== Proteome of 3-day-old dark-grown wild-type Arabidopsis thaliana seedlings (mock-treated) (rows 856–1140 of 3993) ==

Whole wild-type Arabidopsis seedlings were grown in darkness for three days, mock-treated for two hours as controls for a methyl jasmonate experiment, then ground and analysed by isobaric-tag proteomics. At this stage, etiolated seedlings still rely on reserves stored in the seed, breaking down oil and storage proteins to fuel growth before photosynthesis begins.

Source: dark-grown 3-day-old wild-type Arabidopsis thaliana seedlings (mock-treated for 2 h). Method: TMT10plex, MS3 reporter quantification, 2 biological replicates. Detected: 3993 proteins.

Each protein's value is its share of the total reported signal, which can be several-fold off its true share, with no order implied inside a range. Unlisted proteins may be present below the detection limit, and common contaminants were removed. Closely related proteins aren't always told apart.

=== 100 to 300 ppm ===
Gene or accession,Protein
ABCE2,ABC transporter E family member 2
ADNT1,Mitochondrial adenine nucleotide transporter ADNT1
ADT2,"Arogenate dehydratase/prephenate dehydratase 2, chloroplastic"
AER,NADPH-dependent oxidoreductase 2-alkenal reductase
AGD6,Probable ADP-ribosylation factor GTPase-activating protein AGD6
AHA1,"ATPase 1, plasma membrane-type"
ALDH12A1,"Delta-1-pyrroline-5-carboxylate dehydrogenase 12A1, mitochondrial"
ALDH2C4,Aldehyde dehydrogenase family 2 member C4
ALDH3F1,Aldehyde dehydrogenase family 3 member F1
ALDH5F1,"Succinate-semialdehyde dehydrogenase, mitochondrial"
ALY1,THO complex subunit 4A
ALY2,THO complex subunit 4B
AMC4,Metacaspase-4
AP1M2,AP-1 complex subunit mu-2
APP1,Aminopeptidase P1
APS2,ATP sulfurylase 2
AT1G03230.1,Eukaryotic aspartyl protease family protein
At1g07750,RmlC-like cupins superfamily protein
AT1G10590,"Nucleic acid-binding, OB-fold-like protein"
AT1G16850.1,unknown protein
AT1G18270,ketose-bisphosphate aldolase class-II family protein
At1g29090,Cysteine proteinases superfamily protein
At1g31850,Probable methyltransferase PMT20
At1g36730,Probable eukaryotic translation initiation factor 5-1
At1g54860,Glycoprotein membrane precursor GPI-anchored
AT1G63660,"GMP synthase (glutamine-hydrolyzing), putative / glutamine amidotransferase, putative"
AT1G65270,unknown protein
At1g66430,"Probable fructokinase-6, chloroplastic"
AT1G67350,unknown protein
AT1G69250,Nuclear transport factor 2 (NTF2) family protein with RNA binding (RRM-RBD-RNP motifs) domain
AT1G70570,"anthranilate phosphoribosyltransferase, putative"
At1g72550,"Phenylalanine--tRNA ligase beta subunit, cytoplasmic"
At1g79990,Coatomer subunit beta'-1
At2g03510,SPFH/Band 7/PHB domain-containing membrane-associated protein family
AT2G15860,unknown protein
At2g18540,Vicilin-like seed storage protein At2g18540
At2g19940,"Probable N-acetyl-gamma-glutamyl-phosphate reductase, chloroplastic"
At2g20280,Zinc finger CCCH domain-containing protein 21
At2g20760,Clathrin light chain 1
AT2G21620,Adenine nucleotide alpha hydrolases-like superfamily protein
At2g22795,unknown protein
AT2G25670,BEST Arabidopsis thaliana protein match is: copper ion binding (TAIR:AT4G32610.1)
At2g27730,"Uncharacterized protein At2g27730, mitochondrial"
At2g30620,Histone H1.2
At2g30930,unknown protein
At2g33840,"Tyrosine--tRNA ligase 1, cytoplasmic"
At2g35010,"Thioredoxin O1, mitochondrial"
At2g40660,"Nucleic acid-binding, OB-fold-like protein"
At2g47380,Probable cytochrome c oxidase subunit 5C-1
AT3G02200,Proteasome component (PCI) domain protein
At3g02760,"Histidine--tRNA ligase, cytoplasmic"
At3g02880,Probable inactive receptor kinase At3g02880
At3g05500,REF/SRPP-like protein At3g05500
AT3G08943,ARM repeat superfamily protein
At3g12800,"Peroxisomal 2,4-dienoyl-CoA reductase [(3E)-enoyl-CoA-producing]"
AT3G12915.1,Ribosomal protein S5/Elongation factor G/III/V family protein
At3g15290,3-hydroxyacyl-CoA dehydrogenase family protein
At3g15980,Coatomer subunit beta'-3
At3g17770,Dihydroxyacetone kinase
AT3G24100.1,Uncharacterised protein family SERF
At3g26380,Melibiase family protein
At3g26450,Polyketide cyclase/dehydrase and lipid transport superfamily protein
At3g27570,Sucrase/ferredoxin-like family protein
AT3G28300.1,Protein of unknown function (DUF677)
At3g48140,B12D protein
AT3G57890,Tubulin binding cofactor C domain-containing protein
AT3G58450,Adenine nucleotide alpha hydrolases-like superfamily protein
At4g02290,Endoglucanase 17
At4g02340,alpha/beta-Hydrolases superfamily protein
AT4G03200,catalytics
At4g09670,Uncharacterized oxidoreductase At4g09670
At4g12130,"Putative transferase At4g12130, mitochondrial"
AT4G12600,Ribosomal protein L7Ae/L30e/S12e/Gadd45 family protein
At4g15390,HXXXD-type acyl-transferase family protein
At4g18970,GDSL esterase/lipase At4g18970
AT4G19880,Glutathione S-transferase family protein
At4g27585,SPFH/Band 7/PHB domain-containing membrane-associated protein family
AT4G29520.1,"LOCATED IN: endoplasmic reticulum, plasma membrane"
AT4G38220,Peptidase M20/M25/M40 family protein
AT5G05480.1,Peptide-N4-(N-acetyl-beta-glucosaminyl)asparagine amidase A protein
At5g07340,Calnexin homolog 2
At5g14590,"Isocitrate dehydrogenase [NADP], chloroplastic/mitochondrial"
At5g19440,NAD(P)-binding Rossmann-fold superfamily protein
AT5G20950,Glycosyl hydrolase family protein
At5g22880,Histone H2B.10
AT5G23830,MD-2-related lipid recognition domain-containing protein
AT5G25754,RNA polymerase I-associated factor PAF67
At5g27410,Branched-chain-amino-acid aminotransferase-like protein 2
At5g39080,HXXXD-type acyl-transferase family protein
AT5G41970.1,Metal-dependent protein hydrolase
AT5G43960.2,Nuclear transport factor 2 (NTF2) family protein with RNA binding (RRM-RBD-RNP motifs) domain
At5g45510,Probable disease resistance protein At5g45510
AT5G54750,Transport protein particle (TRAPP) component
AT5G56350.1,Pyruvate kinase family protein
At5g61970,signal recognition particle-related / SRP-related
AT5G63620.2,GroES-like zinc-binding alcohol dehydrogenase family protein
AT5G66420,LOCATED IN: cellular_component unknown
ATJ15,Chaperone protein dnaJ 15
BGLU25,Probable inactive beta-glucosidase 25
BOB1,Protein BOBBER 1
BRO1,Vacuolar-sorting protein BRO1
BRR2A,DExH-box ATP-dependent RNA helicase DExH12
BXL6,Probable beta-D-xylosidase 6
CAS1,Cycloartenol synthase
CAT1,Catalase-1
CB5-A,Cytochrome b5 isoform A
CBR1,NADH--cytochrome b5 reductase 1
CBSX1,"CBS domain-containing protein CBSX1, chloroplastic"
CDI,Protein CDI
CDKA-1,Cyclin-dependent kinase A-1
CESA3,Cellulose synthase A catalytic subunit 3 [UDP-forming]
CESA6,Cellulose synthase A catalytic subunit 6 [UDP-forming]
CHC2,Clathrin heavy chain 2
CIP1,COP1-interactive protein 1
CLPB1,Chaperone protein ClpB1
CPN60B3,"Chaperonin 60 subunit beta 3, chloroplastic"
CPX1,"Coproporphyrinogen-III oxidase 1, chloroplastic"
CXE12,Probable carboxylesterase 12
CYP20-1,Peptidyl-prolyl cis-trans isomerase CYP20-1
CYP98A3,Cytochrome P450 98A3
CYTB5-D,Cytochrome B5 isoform D
DAPF,"Diaminopimelate epimerase, chloroplastic"
DDI1,Protein DNA-DAMAGE INDUCIBLE 1
DEGP2,"Protease Do-like 2, chloroplastic"
DEGP7,Protease Do-like 7
DHAR3,"Glutathione S-transferase DHAR3, chloroplastic"
DHS1,"Phospho-2-dehydro-3-deoxyheptonate aldolase 1, chloroplastic"
DOG1,Protein DELAY OF GERMINATION 1
DRP3B,Dynamin-related protein 3B
DRT102,DNA damage-repair/toleration protein DRT102
EFTS,"Elongation factor Ts, mitochondrial"
EM6,Em-like protein GEA6
EMB1144,"Chorismate synthase, chloroplastic"
EMB2360,"Glutathione reductase, chloroplastic"
EMB3004,"Bifunctional 3-dehydroquinate dehydratase/shikimate dehydrogenase, chloroplastic"
ENODL19,Early nodulin-like protein 19
FDH,3-ketoacyl-CoA synthase 10
FOLD4,"Bifunctional protein FolD 4, chloroplastic"
FPS1,"Farnesyl pyrophosphate synthase 1, mitochondrial"
FQR1,NAD(P)H dehydrogenase (quinone) FQR1
FREE1,Protein FREE1
FRO1,"NADH dehydrogenase [ubiquinone] iron-sulfur protein 4, mitochondrial"
FTSH2,"ATP-dependent zinc metalloprotease FTSH 2, chloroplastic"
FUC95A,Alpha-L-fucosidase 2
GAL1,Galactokinase
GAMMACA2,"Gamma carbonic anhydrase 2, mitochondrial"
GAMMACAL2,"Gamma carbonic anhydrase-like 2, mitochondrial"
GATB,"Glutamyl-tRNA(Gln) amidotransferase subunit B, chloroplastic/mitochondrial"
GEBPL,GLABROUS1 enhancer-binding protein-like
GLN1-5,Glutamine synthetase cytosolic isozyme 1-5
GLX2-2,Hydroxyacylglutathione hydrolase cytoplasmic
GLYR1,Glyoxylate/succinic semialdehyde reductase 1
GRF8,14-3-3-like protein G-BOX factor 14 kappa
GRXC1,Glutaredoxin-C1
GRXC4,Glutaredoxin-C4
GSA1,"Glutamate-1-semialdehyde 2,1-aminomutase 1, chloroplastic"
GSNAP,Gamma-soluble NSF attachment protein
GSTF9,Glutathione S-transferase F9
GWD1,"Alpha-glucan water dikinase 1, chloroplastic"
HIPL1,HIPL1 protein
HMGB4,High mobility group B protein 4
HOP1,Hsp70-Hsp90 organizing protein 1
HPR2,Glyoxylate/hydroxypyruvate reductase A HPR2
HSP70-17,Heat shock 70 kDa protein 17
HSP70-7,"Heat shock 70 kDa protein 7, chloroplastic"
IDH5,"Isocitrate dehydrogenase [NAD] catalytic subunit 5, mitochondrial"
IQD29,Protein IQ-DOMAIN 29
JAL4,Jacalin-related lectin 4
KCR1,Very-long-chain 3-oxoacyl-CoA reductase 1
KLCR1,Protein KINESIN LIGHT CHAIN-RELATED 1
KPNB1,Importin subunit beta-1
LKHA4,Leucine aminopeptidase
LTA3,"Dihydrolipoyllysine-residue acetyltransferase component 1 of pyruvate dehydrogenase complex, mitochondrial"
MLP31,MLP-like protein 31
MLP34,MLP-like protein 34
MMT1,Methionine S-methyltransferase
MRSA2,Peptide methionine sulfoxide reductase A2
MSR4,"Peptide methionine sulfoxide reductase A4, chloroplastic"
NAD-ME1,"NAD-dependent malic enzyme 1, mitochondrial"
NAP1;2,Nucleosome assembly protein 1;2
NDB2,"External alternative NAD(P)H-ubiquinone oxidoreductase B2, mitochondrial"
NUP155,Nuclear pore complex protein NUP155
NUP50A,Nuclear pore complex protein NUP50A
OST1A,Dolichyl-diphosphooligosaccharide--protein glycosyltransferase subunit 1A
OTU5,OVARIAN TUMOR DOMAIN-containing deubiquitinating enzyme 5
P58IPK,DnaJ protein P58IPK homolog
PAE7,Pectin acetylesterase 7
PDIL1-6,Protein disulfide isomerase-like 1-6
PDIL2-3,Protein disulfide-isomerase 2-3
PDX13,Pyridoxal 5'-phosphate synthase subunit PDX1.3
PFD6,Prefoldin subunit 6
PFK2,ATP-dependent 6-phosphofructokinase 2
PGL3,"6-phosphogluconolactonase 3, chloroplastic"
PHT1-2/PHT1-1,Probable inorganic phosphate transporter 1-2
PIP2-2,Aquaporin PIP2-2
PKP1,"Plastidial pyruvate kinase 1, chloroplastic"
PP2A4/PP2A3,Serine/threonine-protein phosphatase PP2A-4 catalytic subunit
PP2AB2,Serine/threonine protein phosphatase 2A 55 kDa regulatory subunit B beta isoform
PPA6,"Soluble inorganic pyrophosphatase 6, chloroplastic"
PPC3,Phosphoenolpyruvate carboxylase 3
PSBQ1,"Oxygen-evolving enhancer protein 3-1, chloroplastic"
PUMP1,Mitochondrial uncoupling protein 1
PVA11,Vesicle-associated protein 1-1
PXG2,Peroxygenase 2
RABC1,Ras-related protein RABC1
RABD1,Ras-related protein RABD1
RABG3F,Ras-related protein RABG3f
RABH1B,Ras-related protein RABH1b
RAD23A,Probable ubiquitin receptor RAD23a
RBG2,"Glycine-rich RNA-binding protein 2, mitochondrial"
RBP45B,Polyadenylate-binding protein RBP45B
RBSK,Ribokinase
RD21B,Probable cysteine protease RD21B
REC1,Protein REDUCED CHLOROPLAST COVERAGE 1
RFS6,Probable galactinol--sucrose galactosyltransferase 6
RH11,DEAD-box ATP-dependent RNA helicase 11
RIBA1,"Bifunctional riboflavin biosynthesis protein RIBA 1, chloroplastic"
RPL10AB,Large ribosomal subunit protein uL1y
RPL11,Large ribosomal subunit protein uL11c
RPL12A,Large ribosomal subunit protein uL11z
RPL15,Large ribosomal subunit protein uL15c
RPL18,Large ribosomal subunit protein uL18c
RPL22C,Large ribosomal subunit protein eL22y
RPL34B,Large ribosomal subunit protein eL34y
RPL4,Large ribosomal subunit protein uL4c
RPL4D,Large ribosomal subunit protein uL4y
RPL6A,Large ribosomal subunit protein eL6z
RPL8C,Large ribosomal subunit protein uL2x
RPS10B,Small ribosomal subunit protein eS10y
RPS20B,Small ribosomal subunit protein uS10y
RPS21B,Small ribosomal subunit protein eS21z
RPS24A,Small ribosomal subunit protein eS24z
RPS26B,Small ribosomal subunit protein eS26z
RPS28A,Small ribosomal subunit protein eS28z/eS28y
RPS2B/RPS2A/RPS2D,Small ribosomal subunit protein uS5y/uS5u/uS5v
RPS3B,Small ribosomal subunit protein uS3y
RRF,"Ribosome-recycling factor, chloroplastic"
RSZ22A,Serine/arginine-rich splicing factor RSZ22A
RTNLB1,Reticulon-like protein B1
RZ1A,Glycine-rich RNA-binding protein RZ1A
SAC7,Phosphoinositide phosphatase SAC7
SBT1.8,Subtilisin-like protease SBT1.8
SBTI1.1,Subtilisin-like protease SBT1.1
SCPL29,Serine carboxypeptidase-like 29
SCPL35,Serine carboxypeptidase-like 35
SDRA,Short-chain dehydrogenase/reductase SDRA
SEC10a,Exocyst complex component SEC10a
SEC13A,Protein transport protein SEC13 homolog A
SPDSYN1,Spermidine synthase 1
SPP,"Stromal processing peptidase, chloroplastic"
SPT16,FACT complex subunit SPT16
SQD1,"UDP-sulfoquinovose synthase, chloroplastic"
SR45,Serine/arginine-rich splicing factor SR45
SRP-54C/SRP-54A/SRP-54B,Signal recognition particle subunit SRP54 3
SRP9,Signal recognition particle 9 kDa protein
SSL9,Protein STRICTOSIDINE SYNTHASE-LIKE 9
SSRP1,FACT complex subunit SSRP1
SSU1,3-isopropylmalate dehydratase small subunit 1
STA1,Protein STABILIZED1
STR1,"Thiosulfate/3-mercaptopyruvate sulfurtransferase 1, mitochondrial"
SUS3,Sucrose synthase 3
SYP71,Syntaxin-71
TAF15B,Transcription initiation factor TFIID subunit 15b
TIF3E1,Eukaryotic translation initiation factor 3 subunit E
TIF3H1,Eukaryotic translation initiation factor 3 subunit H
TIM21,Probable mitochondrial import inner membrane translocase subunit TIM21
TOC75-3,"Protein TOC75-3, chloroplastic"
TOM20-3,Mitochondrial import receptor subunit TOM20-3
TOM9-2,Mitochondrial import receptor subunit TOM9-2
TPR1,Topless-related protein 1
TUBB1,Tubulin beta-1 chain
UAH,Ureidoglycolate hydrolase
UBA2,Ubiquitin-activating enzyme E1 2
UEV1D,Ubiquitin-conjugating enzyme E2 variant 1D
UGD2,UDP-glucose 6-dehydrogenase 2
UGT74B1,UDP-glycosyltransferase 74B1
UPL2,E3 ubiquitin-protein ligase UPL2
UPL3,E3 ubiquitin-protein ligase UPL3
USP,UDP-sugar pyrophosphorylase
VHA-B2,V-type proton ATPase subunit B2
VHA-G1,V-type proton ATPase subunit G1
VHA-G2,V-type proton ATPase subunit G2
VSR1,Vacuolar-sorting receptor 1
WLIM1,LIM domain-containing protein WLIM1
XTH19,Xyloglucan endotransglucosylase/hydrolase protein 19